Title: Hnrnpul2 (Heterogeneous nuclear ribonucleoprotein U-like protein 2) in Mus musculus (entries 1 to 237 of 474)

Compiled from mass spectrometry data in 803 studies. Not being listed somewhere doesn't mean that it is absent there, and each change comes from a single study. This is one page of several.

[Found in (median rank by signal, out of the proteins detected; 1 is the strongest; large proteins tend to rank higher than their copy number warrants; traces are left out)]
- forebrain excitatory neurons — rank 77 of 4700 (1 study)
- induced regulatory T cells — rank 89 of 3800 (1 study)
- spleen B cells — rank 120 of 5900 (2 studies, 120 to 130)
- NSC-34 cells — rank 130 of 6300 (1 study)
- B cells — rank 130 of 6000 (3 studies, 120 to 320)
- colon epithelium (Mus musculus with Citrobacter rodentium) — rank 140 of 6300 (1 study)
- orthotopic ovarian tumor — rank 55 of 930 (1 study)
- lymph node T cells — rank 150 of 7000 (1 study)
- naive CD8+ T cells — rank 150 of 4700 (2 studies, 120 to 180)
- forebrain — rank 190 of 7600 (1 study)
- activated splenocytes — rank 160 of 5000 (1 study)
- naive CD4+ T cells — rank 140 of 3500 (4 studies, 80 to 290)
- kidney medullary cells — rank 150 of 4200 (1 study)
- glomeruli — rank 240 of 9700 (1 study)
- neural retina — rank 200 of 6200 (2 studies, 160 to 250)
- podocytes — rank 200 of 5500 (2 studies, 140 to 260)
- CD4+ T cells — rank 220 of 6100 (9 studies, middle half 180 to 400)
- glomerular endothelial cells — rank 190 of 4000 (1 study)
- marginal zone B cells — rank 210 of 4900 (1 study)
- splenic marginal zone B cells — rank 210 of 4900 (1 study)
- preMegE bone marrow progenitors — rank 200 of 4200 (1 study)
- alveolar type 2 cells — rank 200 of 3700 (1 study)
- mesangial cells — rank 200 of 3500 (1 study)
- spleen T cells — rank 190 of 3300 (1 study)
- cortical GFP-negative cells — rank 210 of 3900 (2 studies, 190 to 230)
- activated CD4+ T cells — rank 230 of 4600 (2 studies, 220 to 240)
- cortical neurons (Mus musculus with West Nile virus) — rank 240 of 4800 (1 study)
- inhibitory forebrain neurons — rank 220 of 3800 (1 study)
- spinal cord stem cell cultures — rank 250 of 4900 (1 study)
- lineage-negative bone marrow cells — rank 230 of 4000 (1 study)
- embryo head — rank 310 of 7400 (1 study)
- activated B cells — rank 330 of 7800 (2 studies, 170 to 490)
- dentate gyrus granule cell layer — rank 230 of 3700 (1 study)
- muscle stem cells — rank 290 of 5900 (2 studies, 240 to 340)
- T cells — rank 270 of 5100 (4 studies, 230 to 440)
- lung fibroblasts — rank 330 of 7100 (1 study)
- cerebral microvessels — rank 190 of 2300 (1 study)
- cortical neurons — rank 280 of 4900 (9 studies, middle half 220 to 500)
- peritoneal mast cells — rank 280 of 4700 (1 study)
- liver endothelial cells — rank 270 of 4100 (1 study)
- kidney glomerulus — rank 390 of 8800 (1 study)
- preCFU-E bone marrow progenitors — rank 280 of 4400 (1 study)
- blood basophils — rank 260 of 3700 (1 study)
- thymus — rank 380 of 7800 (3 studies, 360 to 400)
- MutuDC cells — rank 360 of 6400 (1 study)
- fibroblasts — rank 360 of 6400 (2 studies, 290 to 440)
- AML cells — rank 340 of 5600 (1 study)
- colon epithelial cells — rank 320 of 4700 (5 studies, 240 to 490)
- bone marrow neutrophils — rank 290 of 3700 (4 studies, 240 to 520)
- blood progenitor cells — rank 430 of 8300 (1 study)
- splenic CD4+ T cells — rank 200 of 1700 (1 study)
- peritoneal exudate cells — rank 330 of 4700 (1 study)
- spinal cord macrophages — rank 440 of 8400 (1 study)
- lung neutrophils — rank 310 of 4000 (2 studies, 290 to 330)
- hippocampal CA pyramidal cell layer — rank 300 of 3800 (1 study)
- natural killer cells — rank 340 of 4600 (2 studies, 210 to 460)
- distal colon — rank 390 of 6000 (1 study)
- cone photoreceptors — rank 170 of 1100 (1 study)
- ovary — rank 420 of 6900 (2 studies, 410 to 440)
- spleen — rank 400 of 6100 (13 studies, middle half 330 to 500)
- leukemia stem cells — rank 400 of 6100 (2 studies, 280 to 530)
- microglia — rank 390 of 5600 (10 studies, middle half 260 to 650)
- B16-F10 cells — rank 450 of 7400 (1 study)
- Th17 cells — rank 360 of 4600 (2 studies, 180 to 530)
- prefrontal cortex — rank 400 of 5600 (4 studies, 280 to 650)
- LLC cells — rank 400 of 5500 (1 study)
- neural stem cells — rank 320 of 3600 (4 studies, 280 to 400)
- cortical thymic epithelial cells — rank 290 of 2900 (1 study)
- lung tumor — rank 380 of 5000 (2 studies, 230 to 540)
- dendritic cells — rank 130 of 560 (1 study)
- bone marrow pro/pre-B cells — rank 360 of 4200 (1 study)
- intestinal organoids — rank 380 of 4600 (3 studies, 270 to 450)
- mIMCD-3 cells — rank 400 of 5100 (2 studies, 210 to 580)
- proximal colon — rank 430 of 5900 (1 study)
- bone marrow monocytes — rank 360 of 4100 (1 study)
- neocortex — rank 410 of 5100 (1 study)
- thalamus — rank 540 of 8800 (1 study)
- N9 microglia — rank 460 of 6300 (1 study)
- TtT/GF cells — rank 260 of 2000 (1 study)
- anterior presomitic mesoderm — rank 510 of 7500 (1 study)
- small intestine — rank 420 of 5200 (3 studies, 360 to 480)
- dorsal root ganglion macrophages — rank 250 of 1900 (1 study)
- Th2 cells — rank 500 of 7200 (2 studies, 370 to 630)
- CD8+ T cells — rank 480 of 6500 (15 studies, middle half 370 to 680)
- cortical astrocytes — rank 370 of 3900 (2 studies, 260 to 480)
- T-cell blasts — rank 390 of 4100 (1 study)
- small cell lung cancer cells — rank 460 of 5700 (1 study)
- primary neurons — rank 590 of 9200 (1 study)
- splenic red pulp macrophages — rank 490 of 6400 (1 study)
- small intestine epithelium — rank 400 of 4200 (2 studies, 310 to 490)
- posterior presomitic mesoderm — rank 530 of 7400 (1 study)
- skin fibroblasts — rank 460 of 5400 (1 study)
- somites — rank 550 of 7500 (1 study)
- Y1 cells — rank 370 of 3400 (1 study)
- hematopoietic stem cells — rank 250 of 1500 (3 studies, 180 to 270)
- pluripotent stem cells — rank 540 of 7000 (1 study)
- cytotoxic T cells — rank 520 of 6600 (5 studies, 450 to 720)
- macrophages — rank 480 of 5500 (2 studies, 390 to 580)
- type II pneumocytes — rank 260 of 1600 (1 study)
- Hoxb8-FL cells — rank 350 of 2600 (1 study)
- bone marrow inflammatory monocytes — rank 560 of 6700 (1 study)
- retina — rank 380 of 3000 (16 studies, middle half 270 to 490)
- MH22a cells — rank 550 of 6300 (1 study)
- rod photoreceptors — rank 230 of 1100 (1 study)
- fetal liver HSPCs — rank 430 of 3800 (1 study)
- intestinal epithelial cells — rank 600 of 7300 (1 study)
- preosteoclasts — rank 530 of 5600 (1 study)
- liver sinusoidal endothelial cells — rank 580 of 6500 (1 study)
- sublingual gland — rank 450 of 3900 (1 study)
- spinal cord neural stem cells — rank 540 of 5400 (1 study)
- tenocytes — rank 580 of 6200 (1 study)
- glomerulus — rank 490 of 4200 (5 studies, 260 to 750)
- thoracic aorta — rank 680 of 7900 (1 study)
- Neuro-2a cells — rank 640 of 6900 (3 studies, 460 to 780)
- Ba/F3 cells — rank 540 of 4900 (3 studies, 440 to 800)
- diaphragm — rank 620 of 6100 (1 study)
- peritoneal macrophages — rank 660 of 6800 (1 study)
- γδT17 cells — rank 620 of 6100 (1 study)
- activated T cells — rank 390 of 2300 (1 study)
- cardiac outflow tract — rank 640 of 6200 (1 study)
- iKras PDAC cells — rank 580 of 5100 (1 study)
- IMG microglial cells — rank 720 of 7700 (2 studies, 580 to 870)
- head — rank 630 of 5800 (1 study)
- tendon — rank 450 of 3000 (2 studies, 430 to 470)
- pancreatic islets — rank 630 of 5700 (6 studies, 470 to 650)
- primary myoblasts — rank 590 of 5000 (2 studies, 500 to 680)
- large intestine — rank 710 of 7300 (1 study)
- colon (Mus musculus with Citrobacter rodentium) — rank 570 of 4700 (1 study)
- olfactory bulb — rank 520 of 3600 (3 studies, 340 to 1800)
- dorsal root ganglion — rank 760 of 7900 (3 studies, 680 to 920)
- retinal progenitor cells — rank 590 of 4700 (1 study)
- gastric epithelial cells — rank 570 of 4400 (1 study)
- nucleus pulposus — rank 560 of 4300 (1 study)
- hepatoma cells — rank 800 of 8600 (1 study)
- PMJ2-R cells — rank 170 of 370 (1 study)
- neuroblastoma tumor — rank 800 of 8200 (2 studies, 620 to 980)
- bEnd.3 cells — rank 640 of 5300 (2 studies, 540 to 750)
- cerebellum — rank 520 of 3500 (12 studies, middle half 410 to 570)
- ML-1 cells — rank 740 of 7000 (1 study)
- spermatogonia — rank 680 of 5900 (2 studies, 590 to 780)
- brain endothelial cells — rank 490 of 3100 (7 studies, 310 to 1200)
- paw skin — rank 740 of 6900 (2 studies, 690 to 790)
- Paneth cells — rank 600 of 4600 (1 study)
- B16 cells — rank 670 of 5600 (1 study)
- J774A.1 cells — rank 700 of 5900 (1 study)
- visceral adipose tissue — rank 720 of 6300 (2 studies, 560 to 880)
- blood myeloid cells — rank 700 of 6000 (1 study)
- RAW264.7 cells — rank 560 of 3800 (6 studies, 370 to 790)
- Paneth cells (Mus musculus with Salmonella enterica) — rank 620 of 4600 (1 study)
- hematopoietic progenitor cells — rank 740 of 6600 (1 study)
- E0771 cells — rank 710 of 6000 (1 study)
- embryonic stem cells — rank 650 of 5000 (25 studies, middle half 560 to 880)
- cecum — rank 610 of 4200 (1 study)
- astrocytes — rank 780 of 6800 (2 studies, 560 to 1000)
- lung — rank 680 of 5000 (22 studies, middle half 500 to 780)
- lung adenocarcinoma cells — rank 710 of 5500 (1 study)
- EpH4 cells — rank 410 of 1800 (1 study)
- MEF cells — rank 690 of 5100 (1 study)
- pre-B cells — rank 530 of 3000 (2 studies, 390 to 660)
- intestinal crypts — rank 590 of 3800 (2 studies, 510 to 670)
- cultured microglia — rank 820 of 7000 (1 study)
- osteoclasts — rank 570 of 3400 (1 study)
- alveolar macrophages — rank 620 of 4000 (1 study)
- cancer-associated fibroblasts — rank 730 of 5500 (1 study)
- cortical cultures (Mus musculus with Human alphaherpesvirus 1) — rank 630 of 4100 (1 study)
- Hoxb8-derived macrophages — rank 710 of 5100 (2 studies, 680 to 730)
- lung endothelial cells — rank 300 of 900 (1 study)
- LSK hematopoietic stem and progenitor cells — rank 390 of 1500 (1 study)
- subcutaneous adipose tissue — rank 780 of 6200 (2 studies, 630 to 930)
- back skin — rank 600 of 3600 (1 study)
- muscle — rank 600 of 3500 (2 studies)
- brain — rank 720 of 5000 (45 studies, middle half 510 to 880)
- submandibular gland — rank 630 of 3900 (1 study)
- bone marrow — rank 680 of 4400 (4 studies, 560 to 900)
- testis — rank 760 of 5500 (8 studies, middle half 650 to 980)
- intestine — rank 810 of 6000 (4 studies, 280 to 1100)
- jejunum — rank 710 of 4500 (4 studies, 470 to 2000)
- gastruloids — rank 740 of 5000 (1 study)
- lymph node fibroblastic reticular cells — rank 550 of 2800 (1 study)
- pulmonary artery smooth muscle cells — rank 500 of 2200 (1 study)
- mixed forebrain culture — rank 610 of 3300 (1 study)
- bone marrow-derived macrophages — rank 640 of 3600 (13 studies, middle half 470 to 820)
- cerebral cortex — rank 720 of 4400 (16 studies, middle half 570 to 780)
- kidney tubules — rank 840 of 6100 (2 studies, 740 to 940)
- aortic root — rank 540 of 2400 (1 study)
- BV-2 cells — rank 850 of 6000 (5 studies, 740 to 1500)
- embryonic fibroblasts — rank 760 of 4800 (26 studies, middle half 550 to 940)
- CLU177 cells — rank 700 of 4100 (1 study)
- CGR8 cells — rank 850 of 6000 (1 study)
- heart endothelial cells — rank 320 of 820 (1 study)
- colon — rank 640 of 3300 (12 studies, middle half 520 to 780)
- forepaw — rank 670 of 3500 (1 study)
- cortical cultures — rank 740 of 4200 (1 study)
- pancreatic epithelial cells — rank 840 of 5400 (1 study)
- immortalized bone marrow-derived macrophages — rank 760 of 4400 (5 studies, 630 to 990)
- round spermatids — rank 900 of 6100 (2 studies, 740 to 1100)
- neural progenitor cells — rank 560 of 2400 (3 studies, 440 to 1100)
- cardiac endothelial cells — rank 540 of 2100 (1 study)
- skin — rank 600 of 2600 (4 studies, 400 to 700)
- hippocampal neurons — rank 1000 of 7300 (2 studies, 750 to 1300)
- intestinal villus — rank 380 of 1000 (1 study)
- hepatocytes — rank 840 of 4900 (4 studies, 780 to 1300)
- brainstem — rank 840 of 5000 (2 studies, 810 to 870)
- calvarial osteoblasts — rank 830 of 4800 (1 study)
- mast cells — rank 970 of 6600 (1 study)
- pancreatic cancer cells — rank 1000 of 7100 (1 study)
- reprogrammed hepatocytes — rank 760 of 3800 (1 study)
- bone marrow-derived dendritic cells — rank 660 of 2900 (2 studies, 590 to 730)
- trachea — rank 440 of 1300 (1 study)
- stomach — rank 1100 of 7700 (3 studies, 590 to 1300)
- liver-recruited macrophages — rank 840 of 4600 (1 study)
- circle of Willis — rank 780 of 4000 (1 study)
- hippocampus — rank 810 of 4200 (42 studies, middle half 660 to 940)
- muscle-tendon junction — rank 730 of 3400 (1 study)
- MIN6 cells — rank 940 of 5600 (2 studies, 800 to 1100)
- forearm bone — rank 1000 of 6400 (1 study)
- mammary tumor cells — rank 660 of 2800 (2 studies, 490 to 840)
- NCU10K cells — rank 760 of 3600 (1 study)
- kidney — rank 900 of 5100 (25 studies, middle half 670 to 1200)
- Hoxb8-derived neutrophils — rank 800 of 3900 (1 study)
- NIH-3T3 cells — rank 900 of 4900 (7 studies, 340 to 1200)
- ventral tegmental area — rank 730 of 3200 (1 study)
- femur — rank 1000 of 6200 (1 study)
- hepatocellular carcinoma tumor — rank 430 of 1100 (1 study)
- bone marrow-derived dendritic cells (Mus musculus with Murine coronavirus) — rank 660 of 2600 (1 study)
- cornea — rank 440 of 1100 (1 study)
- pancreatic cancer organoids — rank 940 of 5100 (1 study)
- motor cortex — rank 600 of 2100 (1 study)
- ileum — rank 530 of 1600 (3 studies, 420 to 770)
- AML12 cells — rank 850 of 4100 (3 studies, 200 to 950)
- pelvis — rank 1100 of 6100 (1 study)
- embryo — rank 1000 of 5400 (2 studies, 800 to 1200)
- LM3 cells — rank 1100 of 5800 (1 study)
- cortical projection neurons — rank 530 of 1400 (1 study)
- calvaria — rank 950 of 4600 (1 study)
- intestinal crypt (Paneth cell-enriched) — rank 440 of 1000 (1 study)
- gonadal white adipocytes — rank 1200 of 7600 (1 study)